## Spleen arachidonic acid metabolites in mice 3 days after myocardial infarction versus sham

Mice underwent surgical myocardial infarction or a sham operation, and spleens were collected three days later. After infarction the spleen acts as a reservoir and production site for emergency blood cells through extramedullary hematopoiesis. The study found that splenic PGI2 falls after infarction and that PGI2, acting through its receptor on hematopoietic progenitors, restrains this response. Mice lacking the receptor in blood cells recovered better, which runs against the usual view of prostacyclin as cardioprotective. Arachidonic acid-derived oxylipins were quantified by targeted LC-MS/MS. Prostacyclin (PGI2) is unstable and is measured as its breakdown product 6-keto-PGF1alpha.

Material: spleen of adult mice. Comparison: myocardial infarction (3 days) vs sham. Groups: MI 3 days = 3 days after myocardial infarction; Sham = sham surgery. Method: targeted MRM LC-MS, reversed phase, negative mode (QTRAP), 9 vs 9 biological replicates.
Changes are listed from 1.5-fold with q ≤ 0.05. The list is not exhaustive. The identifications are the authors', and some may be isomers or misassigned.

Of 23 compounds compared, none was higher and 4 lower in “MI 3 days” than in “Sham”.

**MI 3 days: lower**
* 11-HETE	2.3×, 8/9 agree, q=0.04
* 15-HETE	2×, 8/9 agree, q=0.04
* PGE2	1.9×, 9/9 agree, q=0.04
* 6-keto-PGF1alpha	1.6×, 9/9 agree, q=0.04

Four oxylipins fell, and all four are among the more abundant ones. They include the cyclooxygenase products PGE2 and 6-keto-PGF1alpha (the PGI2 marker), along with 11-HETE and 15-HETE. The most abundant species, the platelet lipoxygenase product 12-HETE, was not among them, and the size of the decrease varied considerably between individual mice.